Macaca fascicularis UBAP2L – Ubiquitin associated protein 2 like [A0A2K5TJQ5]

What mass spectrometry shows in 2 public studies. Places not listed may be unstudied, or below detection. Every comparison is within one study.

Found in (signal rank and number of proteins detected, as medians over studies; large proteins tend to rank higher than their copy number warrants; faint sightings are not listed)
- cerebral cortex [no. 1500 of 5300 (1 study)]
- spinal cord [no. 3200 of 5200 (1 study)]

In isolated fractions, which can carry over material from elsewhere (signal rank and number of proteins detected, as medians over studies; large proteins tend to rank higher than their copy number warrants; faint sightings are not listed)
- cerebral cortex, synaptosomes [no. 1600 of 7900 (1 study)]